Sus scrofa 60S ribosomal protein L17 (RPL17-C18orf32)

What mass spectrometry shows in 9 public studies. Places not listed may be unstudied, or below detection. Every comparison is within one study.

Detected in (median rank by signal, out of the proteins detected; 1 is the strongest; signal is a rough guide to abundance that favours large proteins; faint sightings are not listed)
  proximal colon; #200 of 3500 (1 study)
  cecum; #210 of 3500 (1 study)
  liver; #300 of 5600 (1 study)
  jejunum; #480 of 3500 (1 study)
  breast; #430 of 2200 (1 study)
  IPEC-J2 cells (Sus scrofa with Salmonella enterica); #440 of 2100 (1 study)
  kidney; #730 of 3300 (1 study)
  distal colon; #750 of 3200 (1 study)
  IPEC-J2 cells; #620 of 2000 (1 study)
  lung; #1100 of 4600 (1 study)
  endometrium; #1400 of 5100 (1 study)
  stomach pylorus; #1200 of 3000 (1 study)
  artery; #1100 of 2100 (1 study)
  duodenum; #2000 of 3500 (1 study)
  ileum; #2000 of 3300 (1 study)

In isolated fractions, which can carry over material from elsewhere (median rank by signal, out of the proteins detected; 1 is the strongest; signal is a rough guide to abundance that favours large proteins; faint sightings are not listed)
  stomach, extracellular matrix; #140 of 560 (1 study)
  small intestine, extracellular matrix; #180 of 700 (1 study)
  liver, microsomes; #290 of 1600 (1 study)